Rattus norvegicus Plek Pleckstrin

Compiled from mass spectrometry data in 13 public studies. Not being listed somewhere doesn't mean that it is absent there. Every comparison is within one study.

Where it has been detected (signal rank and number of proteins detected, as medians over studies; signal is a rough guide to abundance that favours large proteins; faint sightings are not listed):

  blood  rank 400 of 1400 (1 study)
  NR8383 cells  rank 910 of 3700 (2 studies, 670 to 1100)
  biotube graft  rank 780 of 1600 (1 study)
  spleen  rank 1100 of 2600 (1 study)
  NR8383 macrophages  rank 820 of 1300 (1 study)
  lung  rank 2100 of 7600 (2 studies)
  left atrium  rank 2000 of 5600 (1 study)
  right ventricle  rank 2400 of 5300 (1 study)
  right atrium  rank 2500 of 5700 (1 study)
  left ventricle  rank 3400 of 5400 (1 study)
  neurointermediate lobe of pituitary  rank 4700 of 7800 (1 study)

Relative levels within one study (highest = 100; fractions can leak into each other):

  lung 100, kidney 7

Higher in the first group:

  MCAO with 14 days reperfusion vs sham — right cerebral cortex of adult rats — 1.7-fold (n=4)
  NHE6 knockout vs wild type — hippocampus of young (1.5-month-old) male rats — 1.8-fold (n=7)
  NHE6 knockout vs wild type — hippocampus of 8.5-month-old male rats — 2.1-fold (n=7)
  3 h after oleic acid vs before treatment — lung tissue of rats — 1.7-fold (n=3)
  iE-DAP (24 h) vs untreated — rat alveolar macrophage NR8383 cells — 1.8-fold (n=4)

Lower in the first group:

  bronchopulmonary dysplasia model with vehicle vs sham — lungs of neonatal rats — quantified only in Sham (n=6)

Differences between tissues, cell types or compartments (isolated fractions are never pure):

  lung vs kidney — Rattus norvegicus — 14-fold higher (n=4)